## Spcs2, Signal peptidase complex subunit 2 in Mesocricetus auratus

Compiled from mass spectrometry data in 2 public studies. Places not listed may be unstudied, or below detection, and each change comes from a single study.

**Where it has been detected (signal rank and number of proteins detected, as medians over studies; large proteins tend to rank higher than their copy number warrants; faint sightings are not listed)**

BHK-21 cells: #810 of 7000 (1 study)
inferior colliculus: #2100 of 5000 (1 study)

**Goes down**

hamster BHK-21 fibroblast cells | 4 °C cold exposure vs 37 °C | 1.4-fold (n=4)